== Macaca mulatta Solute carrier family 8 member A2 (SLC8A2) ==

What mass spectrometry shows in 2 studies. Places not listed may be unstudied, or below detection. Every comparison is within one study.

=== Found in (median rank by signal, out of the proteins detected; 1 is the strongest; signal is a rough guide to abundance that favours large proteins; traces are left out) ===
entorhinal cortex: #570 of 1300 (1 study)
dorsolateral prefrontal cortex: #660 of 1100 (1 study)
pituitary gland: #2900 of 7200 (1 study)